**I79_022378 – Ras GTPase-activating-like protein IQGAP1 in Cricetulus griseus**

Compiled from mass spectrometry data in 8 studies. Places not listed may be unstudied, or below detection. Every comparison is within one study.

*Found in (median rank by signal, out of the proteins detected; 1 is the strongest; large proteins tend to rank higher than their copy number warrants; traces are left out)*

* CHO-K1GS cells | no. 110 of 4700 (1 study)
* CHO-K1 cells | no. 160 of 3000 (5 studies, 24 to 340)
* V79 cells | no. 170 of 2200 (1 study)
* CHO cells | no. 260 of 1100 (1 study)

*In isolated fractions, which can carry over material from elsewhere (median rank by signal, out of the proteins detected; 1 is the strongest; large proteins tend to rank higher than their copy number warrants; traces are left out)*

* CHO cells, subcellular fractions pooled | no. 210 of 4600 (1 study)